**Proteins detected in cardiomyocytes isolated from rat heart (rows 1–429 of 3007)**

Cardiomyocytes, the contractile muscle cells of the heart, were separated from other cardiac cells of the rat heart and analysed by label-free mass spectrometry. The preparation was made to ask which cardiac cell types carry the proteoglycan syndecan-2 and its binding partners.

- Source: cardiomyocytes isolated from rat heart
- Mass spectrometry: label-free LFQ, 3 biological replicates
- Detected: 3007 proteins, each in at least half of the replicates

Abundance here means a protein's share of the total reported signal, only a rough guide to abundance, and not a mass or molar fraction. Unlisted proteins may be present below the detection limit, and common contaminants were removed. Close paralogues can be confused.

rank,gene_name,protein_id,description,abundance (%)
1,Myh6,G3V885,Myosin-6,3.1
2,Actg1,P63259,"Actin, cytoplasmic 2",2.2
3,Atp5f1a,P15999,"ATP synthase F(1) complex subunit alpha, mitochondrial",1.8
4,Atp5f1b,P10719,"ATP synthase F(1) complex catalytic subunit beta, mitochondrial",1.6
5,Gapdh,P04797,Glyceraldehyde-3-phosphate dehydrogenase,1.6
6,Eef1a1,P62630,Elongation factor 1-alpha 1,1.4
7,Ahnak,A0A0G2JUA5,AHNAK nucleoprotein,1.3
8,Tubb4b,Q6P9T8,Tubulin beta-4B chain,1.3
9,Mdh2,P04636,"Malate dehydrogenase, mitochondrial",1.3
10,Tuba1b,Q6P9V9,Tubulin alpha-1B chain,1.2
11,Ldha,P04642,L-lactate dehydrogenase A chain,1.2
12,Myh9,Q62812,Myosin-9,1
13,Pkm,P11980,Pyruvate kinase PKM,0.96
14,Hsp90ab1,P34058,Heat shock protein HSP 90-beta,0.94
15,Eef2,P05197,Elongation factor 2,0.91
16,Aco2,Q9ER34,"Aconitate hydratase, mitochondrial",0.89
17,Serpinh1,Q5RJR9,,0.83
18,Eno1,P04764,Alpha-enolase,0.78
19,Hspa8,P63018,Heat shock cognate 71 kDa protein,0.76
20,Actc1,P68035,"Actin, alpha cardiac muscle 1",0.76
21,Idh2,P56574,"Isocitrate dehydrogenase [NADP], mitochondrial",0.74
22,Anxa2,Q07936,Annexin A2,0.71
23,Aldoa,P05065,Fructose-bisphosphate aldolase A,0.71
24,Flna,C0JPT7,,0.7
25,Slc25a4,Q05962,ADP/ATP translocase 1,0.65
26,Hspa5,P06761,Endoplasmic reticulum chaperone BiP,0.61
27,Atp2a2,P11507,Sarcoplasmic/endoplasmic reticulum calcium ATPase 2,0.56
28,Cryab,P23928,Alpha-crystallin B chain,0.53
29,Pgk1,P16617,Phosphoglycerate kinase 1,0.52
30,Ppia,P10111,Peptidyl-prolyl cis-trans isomerase A,0.5
31,Myl3,P16409,Myosin light chain 3,0.5
32,Tubb5,P69897,Tubulin beta-5 chain,0.48
33,Tln1,G3V852,Talin 1,0.46
34,Vcl,P85972,Vinculin,0.46
35,Tpm4,P09495,Tropomyosin alpha-4 chain,0.44
36,Vcp,P46462,Transitional endoplasmic reticulum ATPase,0.44
37,Hspb1,P42930,Heat shock protein beta-1,0.44
38,Ldhb,P42123,L-lactate dehydrogenase B chain,0.43
39,Dync1h1,P38650,Cytoplasmic dynein 1 heavy chain 1,0.42
40,Hspd1,P63039,"60 kDa heat shock protein, mitochondrial",0.4
41,Anxa5,P14668,Annexin A5,0.4
42,Pdia3,P11598,Protein disulfide-isomerase A3,0.39
43,Hspa9,P48721,"Stress-70 protein, mitochondrial",0.39
44,Tpi1,P48500,Triosephosphate isomerase,0.38
45,Cltc,P11442,Clathrin heavy chain 1,0.38
46,Anxa6,P48037,Annexin A6,0.37
47,Nme2,P19804,Nucleoside diphosphate kinase B,0.33
48,Got2,P00507,"Aspartate aminotransferase, mitochondrial",0.32
49,Mdh1,O88989,"Malate dehydrogenase, cytoplasmic",0.32
50,P4hb,P04785,Protein disulfide-isomerase,0.32
51,Hsp90b1,Q66HD0,Endoplasmin,0.31
52,Cfl1,P45592,Cofilin-1,0.3
53,Pygm,P09812,"Glycogen phosphorylase, muscle form",0.3
54,Msn,O35763,Moesin,0.3
55,Fabp3,P07483,"Fatty acid-binding protein, heart",0.28
56,Flnc,D3ZHA0,Filamin-C,0.28
57,Myh7,P02564,Myosin-7,0.28
58,Ywhae,P62260,14-3-3 protein epsilon,0.27
59,Cs,Q8VHF5,"Citrate synthase, mitochondrial",0.26
60,Anxa1,P07150,Annexin A1,0.26
61,Lgals1,P11762,Galectin-1,0.26
62,Hadha,Q64428,"Trifunctional enzyme subunit alpha, mitochondrial",0.26
63,Nme1,Q05982,Nucleoside diphosphate kinase A,0.25
64,Gpi,Q6P6V0,Glucose-6-phosphate isomerase,0.25
65,Col1a1,P02454,Collagen alpha-1(I) chain,0.25
66,Mb,Q9QZ76,Myoglobin,0.24
67,Eef1g,Q68FR6,Elongation factor 1-gamma,0.24
68,Hsp90aa1,P82995,Heat shock protein HSP 90-alpha,0.23
69,Rpl4,P50878,Large ribosomal subunit protein uL4,0.23
70,Atp1a1,P06685,Sodium/potassium-transporting ATPase subunit alpha-1,0.23
71,Tpm1,P04692,Tropomyosin alpha-1 chain,0.23
72,Tgm2,Q9WVJ6,Protein-glutamine gamma-glutamyltransferase 2,0.23
73,Gstp1,P04906,Glutathione S-transferase P,0.22
74,Fasn,P12785,Fatty acid synthase,0.22
75,Atp5po,Q06647,"ATP synthase peripheral stalk subunit OSCP, mitochondrial",0.22
76,Slc25a3,Q6IRH6,,0.22
77,Prdx1,Q63716,Peroxiredoxin-1,0.22
78,Calr,P18418,Calreticulin,0.21
79,Vdac1,Q9Z2L0,Non-selective voltage-gated ion channel VDAC1,0.21
80,Srl,F1LWG8,Sarcalumenin,0.21
81,Ckb,P07335,Creatine kinase B-type,0.21
82,Actn4,Q9QXQ0,Alpha-actinin-4,0.21
83,Got1,P13221,"Aspartate aminotransferase, cytoplasmic",0.21
84,Eprs1,A0A0G2JZI2,Bifunctional glutamate/proline--tRNA ligase,0.21
85,Tagln2,Q5XFX0,Transgelin-2,0.21
86,Pgam1,P25113,Phosphoglycerate mutase 1,0.2
87,Myl2,P08733,"Myosin regulatory light chain 2, ventricular/cardiac muscle isoform",0.2
88,Dpysl2,P47942,Dihydropyrimidinase-related protein 2,0.2
89,Ppp2r1a,Q5XI34,Protein phosphatase 2 scaffold subunit A alpha,0.2
90,Casq2,P51868,Calsequestrin-2,0.2
91,Eif5a,Q3T1J1,Eukaryotic translation initiation factor 5A-1,0.2
92,Pebp1,P31044,Phosphatidylethanolamine-binding protein 1,0.2
93,Ckm,P00564,Creatine kinase M-type,0.2
94,Myh10,Q9JLT0,Myosin-10,0.19
95,Uqcrc2,P32551,"Cytochrome b-c1 complex subunit 2, mitochondrial",0.19
96,Mif,P30904,Macrophage migration inhibitory factor,0.19
97,Cct2,Q5XIM9,T-complex protein 1 subunit beta,0.19
98,Acadl,P15650,"Long-chain specific acyl-CoA dehydrogenase, mitochondrial",0.19
99,Uba1,Q5U300,Ubiquitin-like modifier-activating enzyme 1,0.19
100,Eif4a1,Q6P3V8,RNA helicase,0.19
101,Rpsa,P38983,Small ribosomal subunit protein uS2,0.19
102,Pdia6,Q63081,Protein disulfide-isomerase A6,0.18
103,Sptan1,A0A0G2K1Y8,"Spectrin alpha chain, non-erythrocytic 1",0.18
104,Prdx6,O35244,Peroxiredoxin-6,0.18
105,Lrpprc,Q5SGE0,"Leucine-rich PPR motif-containing protein, mitochondrial",0.18
106,Eef1a2,P62632,Elongation factor 1-alpha 2,0.18
107,Rplp2,P02401,Large ribosomal subunit protein P2,0.18
108,Gdi2,P50399,Rab GDP dissociation inhibitor beta,0.17
109,Prdx2,P35704,Peroxiredoxin-2,0.17
110,Nnt,Q5BJZ3,"NAD(P) transhydrogenase, mitochondrial",0.17
111,Kpnb1,P52296,Importin subunit beta-1,0.17
112,Ywhaz,P63102,14-3-3 protein zeta/delta,0.17
113,Ogdh,Q5XI78,2-oxoglutarate dehydrogenase complex component E1,0.16
114,Pgm1,P38652,Phosphoglucomutase-1,0.16
115,Hspa4,O88600,Heat shock 70 kDa protein 4,0.16
116,Phb1,P67779,Prohibitin 1,0.15
117,Tkt,P50137,Transketolase,0.15
118,Rps13,P62278,Small ribosomal subunit protein uS15,0.15
119,Lrrc59,Q5RJR8,Leucine-rich repeat-containing protein 59,0.15
120,Rtn4,Q9JK11,Reticulon-4,0.15
121,Sdha,Q920L2,"Succinate dehydrogenase [ubiquinone] flavoprotein subunit, mitochondrial",0.15
122,Hk1,P05708,Hexokinase-1,0.15
123,Etfa,P13803,"Electron transfer flavoprotein subunit alpha, mitochondrial",0.15
124,Myl6,Q64119,Myosin light polypeptide 6,0.15
125,Uqcrc1,Q68FY0,"Cytochrome b-c1 complex subunit 1, mitochondrial",0.14
126,Dld,Q6P6R2,"Dihydrolipoyl dehydrogenase, mitochondrial",0.14
127,Itgb1,P49134,Integrin beta-1,0.14
128,Rplp0,P19945,Large ribosomal subunit protein uL10,0.14
129,Mvp,Q62667,Major vault protein,0.14
130,Eef1d,Q68FR9,Elongation factor 1-delta,0.14
131,Tagln,P31232,Transgelin,0.14
132,Ran/Rasl2-9,P62828,GTP-binding nuclear protein Ran,0.14
133,Fdps,P05369,Farnesyl pyrophosphate synthase,0.14
134,Cct4,Q7TPB1,T-complex protein 1 subunit delta,0.14
135,Cand1,P97536,Cullin-associated NEDD8-dissociated protein 1,0.14
136,Rpl6,P21533,Large ribosomal subunit protein eL6,0.14
137,Tpt1,P63029,Translationally-controlled tumor protein,0.13
138,Cct5,Q68FQ0,T-complex protein 1 subunit epsilon,0.13
139,Col1a2,P02466,Collagen alpha-2(I) chain,0.13
140,Hspe1,P26772,"10 kDa heat shock protein, mitochondrial",0.13
141,Cct8,D4ACB8,T-complex protein 1 subunit theta,0.13
142,Ftl1/Ripor2,P02793,Ferritin light chain 1,0.13
143,Dlat,P08461,"Dihydrolipoyllysine-residue acetyltransferase component of pyruvate dehydrogenase complex, mitochondrial",0.13
144,Atic,O35567,Bifunctional purine biosynthesis protein ATIC,0.13
145,Sod1,P07632,Superoxide dismutase [Cu-Zn],0.13
146,Hnrnpk,P61980,Heterogeneous nuclear ribonucleoprotein K,0.12
147,Ckap4,D3ZH41,Cytoskeleton-associated protein 4,0.12
148,Mybpc3,P56741,"Myosin-binding protein C, cardiac-type",0.12
149,Atp5pd,P31399,"ATP synthase peripheral stalk subunit d, mitochondrial",0.12
150,Pdlim5,Q62920,PDZ and LIM domain protein 5,0.12
151,Cct3,Q6P502,T-complex protein 1 subunit gamma,0.12
152,Calu,O35783,Calumenin,0.12
153,Canx,P35565,Calnexin,0.12
154,Rps4x,P62703,Small ribosomal subunit protein eS4,0.12
155,Eef1b2,A6IPG1,Elongation factor 1-beta,0.12
156,Pfkp,P47860,"ATP-dependent 6-phosphofructokinase, platelet type",0.12
157,Rps3,P62909,Small ribosomal subunit protein uS3,0.12
158,Sptbn1,G3V6S0,Spectrin beta chain,0.12
159,Arhgdia,Q5XI73,Rho GDP-dissociation inhibitor 1,0.12
160,Etfb,Q68FU3,Electron transfer flavoprotein subunit beta,0.12
161,Rpl7,P05426,Large ribosomal subunit protein uL30,0.12
162,Acadvl,P45953,"Very long-chain specific acyl-CoA dehydrogenase, mitochondrial",0.11
163,Rrbp1,F1M853,Ribosome-binding protein 1,0.11
164,Pfn1,P62963,Profilin-1,0.11
165,Tcp1,P28480,T-complex protein 1 subunit alpha,0.11
166,Hadhb,Q60587,"Trifunctional enzyme subunit beta, mitochondrial",0.11
167,Calm1,D4ABV5,Calmodulin,0.11
168,Pgd,P85968,"6-phosphogluconate dehydrogenase, decarboxylating",0.11
169,Ldb3,A0A096MJ01,LIM domain binding 3,0.11
170,A0A0G2JVG3,A0A0G2JVG3,Pyruvate kinase,0.11
171,Ipo5,D4A781,Importin 5,0.11
172,Phb2,Q5XIH7,Prohibitin-2,0.11
173,Ehd4,Q8R3Z7,EH-domain containing 4,0.11
174,Rps3a,P49242,Small ribosomal subunit protein eS1,0.11
175,Npepps,F1M9V7,Aminopeptidase,0.11
176,Csrp3,P50463,Cysteine and glycine-rich protein 3,0.11
177,Actn1,Q9Z1P2,Alpha-actinin-1,0.11
178,Cct6a,Q3MHS9,T-complex protein 1 subunit zeta,0.1
179,Set,Q63945,Protein SET,0.1
180,Rpn1,P07153,Dolichyl-diphosphooligosaccharide--protein glycosyltransferase subunit 1,0.1
181,Ndufs1,Q66HF1,"NADH-ubiquinone oxidoreductase 75 kDa subunit, mitochondrial",0.1
182,Atp5f1d,P35434,"ATP synthase F(1) complex subunit delta, mitochondrial",0.1
183,Cyc1,D3ZFQ8,Cytochrome c-1,0.1
184,Snd1,Q66X93,Staphylococcal nuclease domain-containing protein 1,0.1
185,Cox4i1,P10888,"Cytochrome c oxidase subunit 4 isoform 1, mitochondrial",0.1
186,Rpn2,P25235,Dolichyl-diphosphooligosaccharide--protein glycosyltransferase subunit 2,0.1
187,Rpl7a,P62425,Large ribosomal subunit protein eL8,0.099
188,Tufm,P85834,"Elongation factor Tu, mitochondrial",0.097
189,Trim72,A0JPQ4,Tripartite motif-containing protein 72,0.097
190,Dpysl3,Q62952,Dihydropyrimidinase-related protein 3,0.096
191,Uqcrfs1,P20788,"Cytochrome b-c1 complex subunit Rieske, mitochondrial",0.096
192,P4ha1,P54001,Prolyl 4-hydroxylase subunit alpha-1,0.096
193,Prdx5,Q9R063,"Peroxiredoxin-5, mitochondrial",0.096
194,Cap1,Q08163,Adenylyl cyclase-associated protein 1,0.095
195,Acly,P16638,ATP-citrate synthase,0.095
196,Ywhah,P68511,14-3-3 protein eta,0.095
197,Rps7,P62083,Small ribosomal subunit protein eS7,0.093
198,Ganab,D3ZAN3,Glucosidase II alpha subunit,0.093
199,Cspg4,Q00657,Chondroitin sulfate proteoglycan 4,0.093
200,Cct7,D4AC23,T-complex protein 1 subunit eta,0.092
201,Fn1,P04937,Fibronectin,0.091
202,Map4,A0A0G2JW88,Microtubule-associated protein,0.091
203,Tubb6,Q4QQV0,,0.09
204,Acat1,P17764,"Acetyl-CoA acetyltransferase, mitochondrial",0.09
205,Tuba1a/Tuba3a,P68370,Tubulin alpha-1A chain,0.09
206,Aldh2,P11884,"Aldehyde dehydrogenase, mitochondrial",0.089
207,Rack1,P63245,Small ribosomal subunit protein RACK1,0.089
208,Pdha1,P26284,"Pyruvate dehydrogenase E1 component subunit alpha, somatic form, mitochondrial",0.089
209,Cox5a,P11240,"Cytochrome c oxidase subunit 5A, mitochondrial",0.089
210,Atp5pb,P19511,"ATP synthase peripheral stalk subunit b, mitochondrial",0.088
211,Rps8,P62243,Small ribosomal subunit protein eS8,0.088
212,Atp5f1c,P35435,"ATP synthase F(1) complex subunit gamma, mitochondrial",0.088
213,Hdlbp,Q9Z1A6,Vigilin,0.087
214,Ptgis,Q62969,Prostacyclin synthase,0.086
215,Stip1,O35814,Stress-induced-phosphoprotein 1,0.086
216,Ncl,P13383,Nucleolin,0.086
217,Kif5b,Q2PQA9,Kinesin-1 heavy chain,0.086
218,Sars1,Q6P799,"Serine--tRNA ligase, cytoplasmic",0.085
219,Idh3a,Q99NA5,"Isocitrate dehydrogenase [NAD] subunit alpha, mitochondrial",0.085
220,Myo1c,Q63355,Unconventional myosin-Ic,0.085
221,Ctnna1,Q5U302,Catenin alpha-1,0.085
222,Clic4,Q9Z0W7,Chloride intracellular channel protein 4,0.083
223,Iqgap1,G3V7Q7,,0.083
224,Akr1b1,P07943,Aldo-keto reductase family 1 member B1,0.083
225,Dbi,P11030,Acyl-CoA-binding protein,0.082
226,Rpl12,P23358,Large ribosomal subunit protein uL11,0.082
227,Septin2,Q91Y81,Septin-2,0.081
228,Sparc,P16975,SPARC,0.081
229,Pygb,P53534,"Glycogen phosphorylase, brain form",0.081
230,Rnh1,P29315,Ribonuclease inhibitor,0.08
231,Copa,G3V6T1,Coatomer subunit alpha,0.08
232,Hint1,P62959,Adenosine 5'-monophosphoramidase HINT1,0.08
233,Plod2,D3ZQR7,procollagen-lysine 5-dioxygenase,0.08
234,Akr1a1,P51635,Aldo-keto reductase family 1 member A1,0.08
235,Ndufa4,B2RZD6,,0.079
236,Fh,P14408,"Fumarate hydratase, mitochondrial",0.079
237,Shmt2,Q5U3Z7,Serine hydroxymethyltransferase,0.079
238,Rps27a/Uba52/Ubb/…,P62982,Ubiquitin-ribosomal protein eS31 fusion protein,0.079
239,Rps2,P27952,Small ribosomal subunit protein uS5,0.078
240,Tnnt2,P50753,"Troponin T, cardiac muscle",0.078
241,Yars1,Q4KM49,"Tyrosine--tRNA ligase, cytoplasmic",0.078
242,Ywhaq,P68255,14-3-3 protein theta,0.078
243,Rps9,P29314,Small ribosomal subunit protein uS4,0.077
244,Dnm1l,O35303,Dynamin-1-like protein,0.076
245,Hspb2,O35878,Heat shock protein beta-2,0.076
246,Acsl1,P18163,Long-chain-fatty-acid--CoA ligase 1,0.076
247,Prkar1a,P09456,cAMP-dependent protein kinase type I-alpha regulatory subunit,0.076
248,Rps5,P24050,Small ribosomal subunit protein uS7,0.076
249,Copb1,P23514,Coatomer subunit beta,0.076
250,Rplp1,P19944,Large ribosomal subunit protein P1,0.076
251,Slc25a5,Q09073,ADP/ATP translocase 2,0.075
252,Nars1,F1LPV0,"Asparagine--tRNA ligase, cytoplasmic",0.075
253,Psmd2,Q4FZT9,26S proteasome non-ATPase regulatory subunit 2,0.075
254,Ddah1,O08557,"N(G),N(G)-dimethylarginine dimethylaminohydrolase 1",0.075
255,Hyou1,Q63617,Hypoxia up-regulated protein 1,0.074
256,Unc45b,D4A8U9,Protein unc-45 homolog B,0.073
257,Cycs,P62898,"Cytochrome c, somatic",0.073
258,Psap,P10960,Prosaposin,0.073
259,Aars1,P50475,"Alanine--tRNA ligase, cytoplasmic",0.073
260,Flnb,D4A8D5,Filamin B,0.072
261,Rlc-a,P13832,Myosin regulatory light chain RLC-A,0.072
262,Igf2r,G3V824,Cation-independent mannose-6-phosphate receptor,0.072
263,Fhl1,Q9WUH4,Four and a half LIM domains protein 1,0.071
264,Pdhb,P49432,"Pyruvate dehydrogenase E1 component subunit beta, mitochondrial",0.071
265,Anp32b,Q9EST6,Acidic leucine-rich nuclear phosphoprotein 32 family member B,0.071
266,Psmc6,G3V6W6,26S proteasome regulatory subunit 10B,0.07
267,Myof,D4ACN7,Myoferlin,0.069
268,Psmd1,O88761,26S proteasome non-ATPase regulatory subunit 1,0.069
269,Phgdh,O08651,D-3-phosphoglycerate dehydrogenase,0.069
270,Rps19,P17074,Small ribosomal subunit protein eS19,0.069
271,Fkbp1a,Q62658,Peptidyl-prolyl cis-trans isomerase FKBP1A,0.069
272,Prdx4,Q9Z0V5,Peroxiredoxin-4,0.069
273,Wdr1,Q5RKI0,WD repeat-containing protein 1,0.069
274,Dstn,Q7M0E3,Destrin,0.067
275,Zyx,D4A7U1,Zyxin,0.067
276,Psma7,P48004,Proteasome subunit alpha type-7,0.067
277,Rpl5,P09895,Large ribosomal subunit protein uL18,0.067
278,Map1a,P34926,Microtubule-associated protein 1A,0.066
279,Rpl17,P24049,Large ribosomal subunit protein uL22,0.066
280,Rpl10a,P62907,Large ribosomal subunit protein uL1,0.065
281,Psmd11,F1LMZ8,26S proteasome non-ATPase regulatory subunit 11,0.065
282,Prdx3,Q9Z0V6,"Thioredoxin-dependent peroxide reductase, mitochondrial",0.065
283,Slmap,P0C219,Sarcolemmal membrane-associated protein,0.065
284,Tfrc,Q99376,Transferrin receptor protein 1,0.064
285,Oat,P04182,"Ornithine aminotransferase, mitochondrial",0.064
286,Letm1,Q5XIN6,Mitochondrial proton/calcium exchanger protein,0.064
287,Psmd7,D4AEH3,"Proteasome 26S subunit, non-ATPase 7",0.064
288,Gcn1,F1LRI5,Stalled ribosome sensor GCN1,0.064
289,Rars1,P40329,"Arginine--tRNA ligase, cytoplasmic",0.064
290,Usp5,D3ZVQ0,Ubiquitin carboxyl-terminal hydrolase,0.064
291,Arf1/Arf3,P84079,ADP-ribosylation factor 1,0.063
292,S100a6,P05964,Protein S100-A6,0.063
293,Serbp1,Q6AXS5,SERPINE1 mRNA-binding protein 1,0.063
294,Ak1,P39069,Adenylate kinase isoenzyme 1,0.063
295,Iars1,F1LS86,"Isoleucine--tRNA ligase, cytoplasmic",0.062
296,Sec31a,Q9Z2Q1,Protein transport protein Sec31A,0.062
297,Pabpc1,Q9EPH8,Polyadenylate-binding protein 1,0.061
298,Rps18,P62271,Small ribosomal subunit protein uS13,0.061
299,Atp1b1,P07340,Sodium/potassium-transporting ATPase subunit beta-1,0.061
300,Copg1,Q4AEF8,Coatomer subunit gamma-1,0.061
301,Aldh18a1,D3ZIE9,,0.061
302,Gsn,Q68FP1,Gelsolin,0.061
303,Pls3,Q63598,Plastin-3,0.061
304,Lamc1,F1MAA7,Laminin subunit gamma-1,0.06
305,Ipo7,D4AE96,Importin 7,0.06
306,Vars1,Q04462,Valine--tRNA ligase,0.06
307,Vdac2,P81155,Non-selective voltage-gated ion channel VDAC2,0.06
308,Psma2,P17220,Proteasome subunit alpha type-2,0.06
309,Rpl13,P41123,Large ribosomal subunit protein eL13,0.06
310,Glud1,P10860,"Glutamate dehydrogenase 1, mitochondrial",0.06
311,Ppib,P24368,Peptidyl-prolyl cis-trans isomerase B,0.059
312,Rpl15,P61314,Large ribosomal subunit protein eL15,0.059
313,Ywhab,P35213,14-3-3 protein beta/alpha,0.059
314,Atp5pf,P21571,"ATP synthase peripheral stalk subunit F6, mitochondrial",0.059
315,Eif2s1,P68101,Eukaryotic translation initiation factor 2 subunit 1,0.059
316,Tpm3,Q63610,Tropomyosin alpha-3 chain,0.059
317,Cyb5r3,P20070,NADH-cytochrome b5 reductase 3,0.059
318,Rpl23a,P62752,Large ribosomal subunit protein uL23,0.059
319,Nedd4,Q62940,E3 ubiquitin-protein ligase NEDD4,0.058
320,Txn,P11232,Thioredoxin,0.058
321,Arhgap1,D4A6C5,Rho GTPase activating protein 1,0.058
322,Cavin1,P85125,Caveolae-associated protein 1,0.058
323,Tpp2,Q64560,Tripeptidyl-peptidase 2,0.058
324,Sucla2,F1LM47,Succinyl-CoA ligase subunit beta,0.058
325,Xpnpep1,O54975,Xaa-Pro aminopeptidase 1,0.058
326,Otub1,B2RYG6,Ubiquitin thioesterase OTUB1,0.058
327,Ezr,P31977,Ezrin,0.058
328,Rpl18,P12001,Large ribosomal subunit protein eL18,0.057
329,Ybx1,P62961,Y-box-binding protein 1,0.057
330,Ndufa10,Q561S0,"NADH dehydrogenase [ubiquinone] 1 alpha subcomplex subunit 10, mitochondrial",0.057
331,Rps10,P63326,Small ribosomal subunit protein eS10,0.057
332,Gdi1,P50398,Rab GDP dissociation inhibitor alpha,0.057
333,Slc3a2,Q794F9,Amino acid transporter heavy chain SLC3A2,0.057
334,Pck2,F1LQJ7,"Phosphoenolpyruvate carboxykinase [GTP], mitochondrial",0.056
335,Actr1a,P85515,Alpha-centractin,0.056
336,Pdlim1,P52944,PDZ and LIM domain protein 1,0.056
337,Septin7,Q9WVC0,Septin-7,0.056
338,Abracl,D3ZSL2,,0.056
339,Psmc5,P62198,26S proteasome regulatory subunit 8,0.056
340,Uqcrh,Q5M9I5,"Cytochrome b-c1 complex subunit 6, mitochondrial",0.055
341,Rps25,P62853,Small ribosomal subunit protein eS25,0.055
342,Gars1,Q5I0G4,Glycine--tRNA ligase,0.055
343,Dnpep,Q4V8H5,Aspartyl aminopeptidase,0.055
344,Cald1,Q62736,Non-muscle caldesmon,0.055
345,Vps35,G3V8A5,Vacuolar protein sorting-associated protein 35,0.055
346,Psmc2,Q63347,26S proteasome regulatory subunit 7,0.054
347,Psme1,Q63797,Proteasome activator complex subunit 1,0.054
348,G6pdx,P05370,Glucose-6-phosphate 1-dehydrogenase,0.054
349,Nap1l1,Q9Z2G8,Nucleosome assembly protein 1-like 1,0.054
350,Eif4g1,D4AD15,Eukaryotic translation initiation factor 4 gamma 1,0.054
351,Hspb6,P97541,Heat shock protein beta-6,0.054
352,Crip2,P36201,Cysteine-rich protein 2,0.053
353,Ndufv1,Q5XIH3,"NADH dehydrogenase [ubiquinone] flavoprotein 1, mitochondrial",0.053
354,Psmb2,P40307,Proteasome subunit beta type-2,0.053
355,Syncrip,Q7TP47,Heterogeneous nuclear ribonucleoprotein Q,0.053
356,Ddost,Q641Y0,Dolichyl-diphosphooligosaccharide--protein glycosyltransferase 48 kDa subunit,0.053
357,Ap2b1,P62944,AP-2 complex subunit beta,0.053
358,Rcn1,D3ZUB0,Reticulocalbin-1,0.052
359,Lamp1,P14562,Lysosome-associated membrane glycoprotein 1,0.052
360,Tars1,Q5XHY5,"Threonine--tRNA ligase 1, cytoplasmic",0.052
361,Mfge8,P70490,Lactadherin,0.052
362,Aprt,P36972,Adenine phosphoribosyltransferase,0.051
363,Macf1,A0A0G2K9T4,Microtubule-actin crosslinking factor 1,0.051
364,Lonp1,Q924S5,"Lon protease homolog, mitochondrial",0.051
365,Pcbp2,Q6AYU5,Poly(RC) binding protein 2,0.051
366,Pdlim3,Q66HS7,PDZ and LIM domain protein 3,0.051
367,Rpl8,P62919,Large ribosomal subunit protein uL2,0.05
368,Ddx3y,A0A0G2K719,,0.05
369,Acaa2,P13437,"3-ketoacyl-CoA thiolase, mitochondrial",0.05
370,Uggt1,Q9JLA3,UDP-glucose:glycoprotein glucosyltransferase 1,0.05
371,Npm1,P13084,Nucleophosmin,0.05
372,A2m,P06238,Alpha-2-macroglobulin,0.05
373,Arl8b,Q66HA6,ADP-ribosylation factor-like protein 8B,0.049
374,Ywhag,P61983,14-3-3 protein gamma,0.049
375,Park7,O88767,Parkinson disease protein 7 homolog,0.049
376,Tpm2,P58775,Tropomyosin beta chain,0.049
377,Eif3a,Q1JU68,Eukaryotic translation initiation factor 3 subunit A,0.049
378,Ube2n,Q9EQX9,Ubiquitin-conjugating enzyme E2 N,0.049
379,Etfdh,Q6UPE1,"Electron transfer flavoprotein-ubiquinone oxidoreductase, mitochondrial",0.049
380,Ahcy,P10760,Adenosylhomocysteinase,0.049
381,Psma1,P18420,Proteasome subunit alpha type-1,0.049
382,Ctsb,P00787,Cathepsin B,0.048
383,Rps20,P60868,Small ribosomal subunit protein uS10,0.048
384,Septin11,B3GNI6,Septin-11,0.048
385,Paics,P51583,Bifunctional phosphoribosylaminoimidazole carboxylase/phosphoribosylaminoimidazole succinocarboxamide synthetase,0.048
386,Rpl11,P62914,Large ribosomal subunit protein uL5,0.048
387,Rap1b,Q62636,Ras-related protein Rap-1b,0.048
388,Col3a1,P13941,Collagen alpha-1(III) chain,0.048
389,Csrp1,P47875,Cysteine and glycine-rich protein 1,0.048
390,Ndufv2,P19234,"NADH dehydrogenase [ubiquinone] flavoprotein 2, mitochondrial",0.048
391,Fam114a1,D4A777,"Family with sequence similarity 114, member A1",0.048
392,Naca,M0R9L0,Nascent polypeptide associated complex subunit alpha,0.048
393,Ddx1,Q641Y8,ATP-dependent RNA helicase DDX1,0.048
394,Rps12,P63324,Small ribosomal subunit protein eS12,0.047
395,Nucb2,Q9JI85,Nucleobindin-2,0.047
396,Rps14,P13471,Small ribosomal subunit protein uS11,0.047
397,Agl,D4AEH9,Glycogen debranching enzyme,0.047
398,Rpl3,P21531,Large ribosomal subunit protein uL3,0.047
399,Ehd1,Q641Z6,EH domain-containing protein 1,0.047
400,Ryr2,B0LPN4,Ryanodine receptor 2,0.047
401,Ctsd,P24268,Cathepsin D,0.047
402,Atp5mf,D3ZAF6,"ATP synthase F(0) complex subunit f, mitochondrial",0.046
403,Ugdh,O70199,UDP-glucose 6-dehydrogenase,0.046
404,Lap3,Q68FS4,Cytosol aminopeptidase,0.046
405,Cndp2,Q6Q0N1,Cytosolic non-specific dipeptidase,0.046
406,Ndrg2,Q8VBU2,Protein NDRG2,0.046
407,Adsl,D3ZW08,Adenylosuccinate lyase,0.045
408,Pdia4,P38659,Protein disulfide-isomerase A4,0.045
409,Rpl27a,P18445,Large ribosomal subunit protein uL15,0.045
410,Cse1l,D3ZPR0,Exportin-2,0.045
411,Dctn2,Q6AYH5,Dynactin subunit 2,0.045
412,Rpl14,Q63507,Large ribosomal subunit protein eL14,0.044
413,Acat2,Q5XI22,"Acetyl-CoA acetyltransferase, cytosolic",0.044
414,Idh3B,Q68FX0,"Isocitrate dehydrogenase [NAD] subunit beta, mitochondrial",0.044
415,Gpx1,P04041,Glutathione peroxidase 1,0.044
416,Txndc5,D3ZZC1,Thioredoxin domain-containing protein 5,0.044
417,Vim,P31000,Vimentin,0.044
418,Rbbp7,Q71UF4,Histone-binding protein RBBP7,0.044
419,Rab7a,P09527,Ras-related protein Rab-7a,0.044
420,Clic1,Q6MG61,Chloride intracellular channel protein 1,0.044
421,Lrp1,G3V928,Prolow-density lipoprotein receptor-related protein 1,0.044
422,Immt,Q3KR86,MICOS complex subunit Mic60,0.044
423,Rps6,P62755,Small ribosomal subunit protein eS6,0.044
424,Gyg1,O08730,Glycogenin-1,0.043
425,Rab11b/Rab11a,O35509,Ras-related protein Rab-11B,0.043
426,Lars1,Q5PPJ6,"Leucine--tRNA ligase, cytoplasmic",0.043
427,Wars1,Q6P7B0,"Tryptophan--tRNA ligase, cytoplasmic",0.043
428,Asns,P49088,Asparagine synthetase [glutamine-hydrolyzing],0.043
429,Ahnak2,F1LUD3,,0.043

Cardiac myosin heavy chain (Myh6) heads the list, with mitochondrial energy enzymes such as ATP synthase subunits, malate dehydrogenase and aconitase, the calcium pump Atp2a2 and the ventricular light chain Myl3 close behind. Proteins typical of fibroblasts and non-muscle cells, such as Serpinh1, non-muscle myosin Myh9 and annexin A2, also rank high, so the preparation likely contains some non-myocyte cells or culture-adapted myocytes.